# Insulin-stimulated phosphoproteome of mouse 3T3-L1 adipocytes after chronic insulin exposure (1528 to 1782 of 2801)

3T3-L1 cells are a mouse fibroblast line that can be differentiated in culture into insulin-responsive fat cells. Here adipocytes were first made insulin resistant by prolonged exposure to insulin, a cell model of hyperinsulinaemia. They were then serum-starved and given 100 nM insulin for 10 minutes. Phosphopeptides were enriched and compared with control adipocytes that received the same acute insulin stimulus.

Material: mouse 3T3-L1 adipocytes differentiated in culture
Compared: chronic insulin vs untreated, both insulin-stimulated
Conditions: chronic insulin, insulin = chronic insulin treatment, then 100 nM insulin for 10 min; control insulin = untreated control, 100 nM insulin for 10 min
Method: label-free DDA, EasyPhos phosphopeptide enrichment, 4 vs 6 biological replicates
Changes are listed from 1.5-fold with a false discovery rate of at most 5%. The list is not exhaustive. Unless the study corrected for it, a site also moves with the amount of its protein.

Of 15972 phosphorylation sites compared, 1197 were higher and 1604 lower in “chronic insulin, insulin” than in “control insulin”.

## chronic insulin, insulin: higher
Micall2 S655 [Q3TN34]: 1.8×, 4/4 agree
Pcdh1 Y936 [Q8CFX3]: 1.8×, 4/4 agree
Rabep1 S407 [O35551]: 1.8×, 4/4 agree
Bnip3 S48 [O55003]: 1.8×, 4/4 agree
Larp4 S626 [Q8BWW4]: 1.8×, 4/4 agree
Atn1 S630 [O35126]: 1.8×, 4/4 agree
Bag3 S404 [Q9JLV1]: 1.8×, 4/4 agree
Map4 S345 [P27546]: 1.8×, 4/4 agree
Rtn4 S16 [Q99P72]: 1.8×, 4/4 agree
Cep170 S443 [Q6A065]: 1.8×, 4/4 agree
Nectin2 S424 [P32507]: 1.7×, 4/4 agree
Micall2 S143 [Q3TN34]: 1.7×, 4/4 agree
Cetn2 S20 [Q9R1K9]: 1.7×, 4/4 agree
Zc3h18 S71 [Q0P678]: 1.7×, 4/4 agree
Fam53c S162 [Q8BXQ8]: 1.7×, 4/4 agree
Rbpms S14 [Q9WVB0]: 1.7×, 4/4 agree
Ncor1 T1667 [Q60974]: 1.7×, 4/4 agree
Bud13 T131 [Q8R149]: 1.7×, 4/4 agree
Baiap2 S367 [Q8BKX1]: 1.7×, 4/4 agree
Pcm1 S870 [Q9R0L6]: 1.7×, 4/4 agree
Pcm1 S957 [Q9R0L6]: 1.7×, 4/4 agree
Bud13 S344 [Q8R149]: 1.7×, 4/4 agree
Mrgbp S195 [Q9DAT2]: 1.7×, 4/4 agree
Pdlim2 S205 [Q8R1G6]: 1.7×, 4/4 agree
Nckap5l S492 [Q6GQX2]: 1.7×, 2/2 agree
Nap1l4 S125 [Q78ZA7]: 1.7×, 3/3 agree
Nolc1 T594 [E9Q5C9]: 1.7×, 4/4 agree
Pcm1 S190 [Q9R0L6]: 1.7×, 4/4 agree
Atn1 S617 [O35126]: 1.7×, 4/4 agree
Tgoln1 T247 [Q62313]: 1.7×, 4/4 agree
Bcl7b S118 [Q921K9]: 1.7×, 4/4 agree
Pex19 S66 [Q8VCI5]: 1.7×, 4/4 agree
Cic S2247 [Q924A2]: 1.7×, 4/4 agree
Slain2 S331 [Q8CI08]: 1.7×, 2/2 agree
Epn2 S443 [Q8CHU3]: 1.7×, 4/4 agree
Cdc42bpa S1638 [Q3UU96]: 1.7×, 4/4 agree
Cep170 S872 [Q6A065]: 1.7×, 4/4 agree
Ahnak S217 [E9Q616]: 1.7×, 4/4 agree
Larp4b S603 [Q6A0A2]: 1.7×, 4/4 agree
Nsfl1c S114 [Q9CZ44]: 1.7×, 4/4 agree
P33monox T175 [Q9DBN4]: 1.7×, 4/4 agree
Lemd2 S150 [Q6DVA0]: 1.7×, 4/4 agree
Sh3kbp1 S555 [Q8R550]: 1.7×, 4/4 agree
Slain2 S358 [Q8CI08]: 1.7×, 4/4 agree
Crtc2 S70 [Q3U182]: 1.7×, 4/4 agree
Iws1 S261 and/or S263 [Q8C1D8]: 1.7×, 4/4 agree
Rad23a S123 [P54726]: 1.7×, 4/4 agree
Smg9 S53 [Q9DB90]: 1.7×, 4/4 agree
Brd8 S456 [Q8R3B7]: 1.7×, 4/4 agree
Srsf7 S202 and/or S204 [Q8BL97]: 1.7×, 4/4 agree
Zc3h18 S64 [Q0P678]: 1.7×, 4/4 agree
Apc S2283 [Q61315]: 1.7×, 4/4 agree
Proser3 S591 [Q7TSA6]: 1.7×, 4/4 agree
Tsc22d2 S587 [E9Q7M2]: 1.7×, 4/4 agree
Ccdc174 S149 [Q3U155]: 1.7×, 4/4 agree
Iws1 S384 and/or S386 [Q8C1D8]: 1.7×, 4/4 agree
Srfbp1 S276 [Q9CZ91]: 1.7×, 2/2 agree
Phka2 S729 [Q8BWJ3]: 1.7×, 4/4 agree
Lemd2 S149 [Q6DVA0]: 1.7×, 4/4 agree
Map3k7 S432 [Q62073]: 1.7×, 3/3 agree
Atxn2 S836 [O70305]: 1.7×, 4/4 agree
Washc2 S1067 [Q6PGL7]: 1.7×, 4/4 agree
Sorbs1 S250 [Q62417]: 1.7×, 4/4 agree
Otud5 S64 [Q3U2S4]: 1.7×, 4/4 agree
Micall1 S628 [Q8BGT6]: 1.7×, 4/4 agree
Ark2n S34 [Q8BH50]: 1.7×, 4/4 agree
Eif4g2 T507 [Q62448]: 1.7×, 4/4 agree
Acin1 S838 [Q9JIX8]: 1.7×, 4/4 agree
Raph1 S5 and/or S17 [F2Z3U3]: 1.7×, 4/4 agree
Unc119 S41 [Q9Z2R6]: 1.7×, 4/4 agree
Jpt2 S97 [Q6PGH2]: 1.7×, 4/4 agree
Atn1 S662 [O35126]: 1.7×, 3/3 agree
Rabep1 S410 [O35551]: 1.7×, 4/4 agree
Nasp T463 and/or S466 [Q99MD9]: 1.7×, 4/4 agree
Atn1 T638 [O35126]: 1.7×, 4/4 agree
Pcdh7 S974 [A0A0A6YY83]: 1.7×, 4/4 agree
Atn1 S34 [O35126]: 1.7×, 4/4 agree
Pphln1 S219 [Q8K2H1]: 1.7×, 4/4 agree
Acin1 T431 [Q9JIX8]: 1.7×, 4/4 agree
Gtf2f1 T389 [Q3THK3]: 1.7×, 4/4 agree
Gtf2f1 S385 [Q3THK3]: 1.7×, 4/4 agree
Tsc22d4 S62 [Q9EQN3]: 1.7×, 4/4 agree
Fnbp4 S120 [Q6ZQ03]: 1.7×, 4/4 agree
Washc2 S1333 [Q6PGL7]: 1.7×, 4/4 agree
Sh3kbp1 S553 [Q8R550]: 1.7×, 4/4 agree
Syap1 T262 [Q9D5V6]: 1.7×, 4/4 agree
Casc3 S360 [Q8K3W3]: 1.7×, 4/4 agree
Ncor1 T2409 [Q60974]: 1.7×, 4/4 agree
Tcea1 S100 [P10711]: 1.7×, 4/4 agree
Nav1 S762 [Q8CH77]: 1.7×, 4/4 agree
Atxn2l S562 [Q7TQH0]: 1.7×, 4/4 agree
Srsf1 S199 [Q6PDM2]: 1.7×, 4/4 agree
Chchd3 S205 [Q9CRB9]: 1.7×, 4/4 agree
Fip1l1 S280 [Q9D824]: 1.7×, 4/4 agree
Acin1 S898 [Q9JIX8]: 1.7×, 4/4 agree
Tssc4 T124 [Q9JHE7]: 1.7×, 4/4 agree
Srsf1 S201 [Q6PDM2]: 1.7×, 4/4 agree
Khsrp S185 [Q3U0V1]: 1.7×, 4/4 agree
Bag3 T560 [Q9JLV1]: 1.7×, 3/3 agree
Washc2 S723 [Q6PGL7]: 1.7×, 4/4 agree
Ahnak T496 [E9Q616]: 1.7×, 4/4 agree
Map4 S1046 [P27546]: 1.7×, 4/4 agree
Tacc1 S401 [Q6Y685]: 1.7×, 4/4 agree
Irf2bp2 S389 [E9Q1P8]: 1.7×, 4/4 agree
Akt1s1 S213 [Q9D1F4]: 1.7×, 4/4 agree
Washc2 S747 [Q6PGL7]: 1.7×, 4/4 agree
Ncor1 S2201 [Q60974]: 1.7×, 3/3 agree
Fam177a1 S65 [Q8BR63]: 1.7×, 4/4 agree
Cic S2148 [Q924A2]: 1.7×, 4/4 agree
Mast3 S1215 [Q3U214]: 1.7×, 4/4 agree
Ankrd12 S149 [G5E893]: 1.7×, 4/4 agree
Ybx3 S52 [Q9JKB3]: 1.7×, 4/4 agree
Pphln1 S215 [Q8K2H1]: 1.7×, 4/4 agree
Dync1i2 T89 [O88487]: 1.7×, 4/4 agree
Hnrnpk S284 [P61979]: 1.7×, 4/4 agree
Cavin2 S218 [Q63918]: 1.7×, 4/4 agree
Dnttip1 S160 [Q99LB0]: 1.7×, 4/4 agree
Golm1 S213 [Q91XA2]: 1.7×, 4/4 agree
Ccdc97 S212 [Q9DBT3]: 1.7×, 4/4 agree
Bud13 T144 and/or S148 [Q8R149]: 1.7×, 4/4 agree
Med26 S435 [Q7TN02]: 1.7×, 4/4 agree
Tpm1 S174 [P58771]: 1.7×, 4/4 agree
Thrap3 S264 [Q569Z6]: 1.7×, 4/4 agree
Nav3 S1248 [Q80TN7]: 1.7×, 4/4 agree
Cpt2 T314 [P52825]: 1.7×, 4/4 agree
Khsrp S182 [Q3U0V1]: 1.7×, 4/4 agree
Phldb1 S528 [Q6PDH0]: 1.7×, 4/4 agree
Zc3h18 S888 [Q0P678]: 1.7×, 4/4 agree

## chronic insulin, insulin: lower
Ranbp3 S283 [Q9CT10]: 2.5×, 3/3 agree
Smcr8 S488 [Q3UMB5]: 2.5×, 4/4 agree
Pnn S450 [O35691]: 2.5×, 4/4 agree
Ttc7b S630 [E9Q6P5]: 2.5×, 4/4 agree
Ppp1r9b S205 [Q6R891]: 2.5×, 4/4 agree
Cbll1 S201 [Q9JIY2]: 2.5×, 3/3 agree
Bcl9l T954 [Q67FY2]: 2.5×, 4/4 agree
Nek9 S834 [Q8K1R7]: 2.5×, 4/4 agree
Dgat1 S20 [Q9Z2A7]: 2.5×, 4/4 agree
Anapc4 T781 [Q91W96]: 2.5×, 3/3 agree
Irs1 S1074 [P35569]: 2.5×, 4/4 agree
MGI:2138299 S193 [Q922M7]: 2.5×, 4/4 agree
Slc1a3 S512 [P56564]: 2.5×, 4/4 agree
Ffar2 S296 [Q8VCK6]: 2.5×, 3/3 agree
Nudc T99 [O35685]: 2.5×, 3/3 agree
Sowahc S391 [Q8C0J6]: 2.5×, 4/4 agree
Cbx5 S93 [Q61686]: 2.4×, 4/4 agree
Irs1 S1097 [P35569]: 2.4×, 4/4 agree
Gli2 S1087 [Q0VGT2]: 2.4×, 4/4 agree
Evi5 S689 [P97366]: 2.4×, 2/2 agree
Pisd S345 [Q8BSF4]: 2.4×, 4/4 agree
Mrtfa Y817 [Q8K4J6]: 2.4×, 3/3 agree
Trip12 S1020 [G5E870]: 2.4×, 3/3 agree
Atg2b S1571 [Q80XK6]: 2.4×, 4/4 agree
Tns2 S941 [Q8CGB6]: 2.4×, 4/4 agree
Gramd1a S16 [Q8VEF1]: 2.4×, 3/3 agree
Phc3 S840 [Q8CHP6]: 2.4×, 4/4 agree
Thrap3 S238 [Q569Z6]: 2.4×, 4/4 agree
Pura T186 [P42669]: 2.4×, 4/4 agree
Ppip5k1 S959 [A2ARP1]: 2.4×, 4/4 agree
Slc2a4 S10 [P14142]: 2.4×, 4/4 agree
Mtmr6 S585 [Q8VE11]: 2.4×, 4/4 agree
Chd2 S1806 [E9PZM4]: 2.4×, 4/4 agree
Chchd3 S51 [Q9CRB9]: 2.4×, 3/3 agree
Zfyve16 S884 [Q80U44]: 2.4×, 3/3 agree
Nr2c2 S219 [P49117]: 2.4×, 3/3 agree
Gga3 S559 [Q8BMI3]: 2.4×, 3/3 agree
Esyt2 S685 [Q3TZZ7]: 2.4×, 4/4 agree
Stard9 S1164 [Q80TF6]: 2.4×, 4/4 agree
Msl3 T409 [Q9WVG9]: 2.4×, 4/4 agree
Napepld S27 [Q8BH82]: 2.4×, 4/4 agree
Znf609 S413 [Q8BZ47]: 2.4×, 4/4 agree
Afdn S1795 [Q9QZQ1]: 2.4×, 4/4 agree
Eef1g T46 [Q9D8N0]: 2.4×, 4/4 agree
Sybu S552 [Q8BHS8]: 2.4×, 3/3 agree
Tppp S34 [Q7TQD2]: 2.4×, 2/2 agree
Mib2 S251 [Q8R516]: 2.4×, 4/4 agree
Gsk3a S21 [Q2NL51]: 2.4×, 3/3 agree
Irs2 S573 [P81122]: 2.4×, 4/4 agree
Ppp6r1 S745 [Q7TSI3]: 2.4×, 2/2 agree
Irs2 S604 [P81122]: 2.4×, 4/4 agree
Acin1 S710 [Q9JIX8]: 2.4×, 4/4 agree
Map2k1 S304 [P31938]: 2.4×, 4/4 agree
Rtp4 S179 and/or S181 [Q9ER80]: 2.4×, 4/4 agree
Dbnl S291 [Q62418]: 2.4×, 4/4 agree
Tns1 S971 [E9Q0S6]: 2.4×, 4/4 agree
Nup98 S1059 [Q6PFD9]: 2.4×, 2/2 agree
Dennd4a S1225 [E9Q8V6]: 2.4×, 4/4 agree
Atrx S1512 [Q61687]: 2.4×, 4/4 agree
Lmna S212 [P48678]: 2.4×, 4/4 agree
Zdhhc5 S432 [Q8VDZ4]: 2.4×, 4/4 agree
Pnpla2 S430 [Q8BJ56]: 2.4×, 4/4 agree
Irs2 S3 [P81122]: 2.4×, 3/3 agree
Fchsd2 Y667 [Q3USJ8]: 2.4×, 4/4 agree
Rictor S1176 [Q6QI06]: 2.4×, 4/4 agree
Depdc5 S579 [P61460]: 2.4×, 4/4 agree
Irs1 T441 [P35569]: 2.4×, 4/4 agree
Sptbn1 S2357 [Q62261]: 2.4×, 4/4 agree
Trio S2458 [Q0KL02]: 2.4×, 4/4 agree
Trio S2462 [Q0KL02]: 2.4×, 4/4 agree
Ppip5k1 T958 [A2ARP1]: 2.4×, 4/4 agree
Tbc1d10b S644 [Q8BHL3]: 2.3×, 3/3 agree
Rab11fip2 S388 [G3XA57]: 2.3×, 4/4 agree
Lmna S637 [P48678]: 2.3×, 4/4 agree
Nrip1 S672 [Q8CBD1]: 2.3×, 4/4 agree
Clasp2 S535 [Q8BRT1]: 2.3×, 4/4 agree
Rxra S22 [P28700]: 2.3×, 4/4 agree
Bclaf1 S688 [Q8K019]: 2.3×, 3/3 agree
Tmem184b S382 [Q8BG09]: 2.3×, 2/2 agree
Slc25a1 S157 [Q8JZU2]: 2.3×, 4/4 agree
Nup98 S1061 [Q6PFD9]: 2.3×, 3/3 agree
Spg21 S304 [Q9CQC8]: 2.3×, 4/4 agree
Iqsec1 S106 [Q8R0S2]: 2.3×, 4/4 agree
Ptpra S180 [P18052]: 2.3×, 3/3 agree
Phldb1 S565 [Q6PDH0]: 2.3×, 4/4 agree
Pparg S112 [P37238]: 2.3×, 4/4 agree
Sh3pxd2a S1029 [O89032]: 2.3×, 4/4 agree
Phf3 S656 [B2RQG2]: 2.3×, 2/2 agree
Esyt2 S663 [Q3TZZ7]: 2.3×, 4/4 agree
Anapc2 S329 [Q8BZQ7]: 2.3×, 4/4 agree
Ivns1abp S336 [Q920Q8]: 2.3×, 3/3 agree
Mon1a S79 [Q6PDG8]: 2.3×, 4/4 agree
Emsy T171 and/or S173 [Q8BMB0]: 2.3×, 4/4 agree
Map4k5 S335 [Q8BPM2]: 2.3×, 2/2 agree
Lipe S512 [P54310]: 2.3×, 4/4 agree
Fhod1 S502 [Q6P9Q4]: 2.3×, 2/2 agree
Nck1 S85 [Q99M51]: 2.3×, 4/4 agree
Mideas S988 [E9Q2I4]: 2.3×, 4/4 agree
Mrtfa S41 [Q8K4J6]: 2.3×, 4/4 agree
Dclk1 S736 [Q9JLM8]: 2.3×, 4/4 agree
Myo9b S1218 [Q9QY06]: 2.3×, 4/4 agree
Fkbp15 T1178 [Q6P9Q6]: 2.3×, 4/4 agree
Myo9a S1243 [Q8C170]: 2.3×, 4/4 agree
Ptbp3 S27 [Q8BHD7]: 2.3×, 4/4 agree
Idh3g S188 [P70404]: 2.3×, 3/3 agree
Zc3hc1 S394 [Q80YV2]: 2.3×, 4/4 agree
Arid2 S631 [E9Q7E2]: 2.3×, 4/4 agree
Irs1 S131 [P35569]: 2.3×, 2/2 agree
Grb10 S103 [Q60760]: 2.3×, 2/2 agree
Crk S125 [Q64010]: 2.3×, 3/3 agree
Irs2 S303 [P81122]: 2.3×, 4/4 agree
Palld S782 [Q9ET54]: 2.3×, 4/4 agree
Setd1b S1682 [Q8CFT2]: 2.3×, 4/4 agree
Pam S925 [P97467]: 2.3×, 3/3 agree
Usp24 S2077 [B1AY13]: 2.3×, 4/4 agree
Tmem245 S12 [B1AZA5]: 2.3×, 4/4 agree
Tmem245 S16 [B1AZA5]: 2.3×, 4/4 agree
H1-0 S92 [P10922]: 2.3×, 3/3 agree
Nr1h3 S196 [Q9Z0Y9]: 2.3×, 4/4 agree
Srrm2 S1650 [Q8BTI8]: 2.3×, 4/4 agree
Ralgapa2 S765 [A3KGS3]: 2.3×, 4/4 agree
Sec22b S137 [O08547]: 2.3×, 4/4 agree
Nipbl T2661 and/or S2666 [Q6KCD5]: 2.3×, 4/4 agree
Tns1 Y1058 [E9Q0S6]: 2.3×, 4/4 agree
Map7d1 S460 [A2AJI0]: 2.3×, 4/4 agree
Ripor1 S770 [Q68FE6]: 2.3×, 3/3 agree
Pgd S126 [Q9DCD0]: 2.3×, 4/4 agree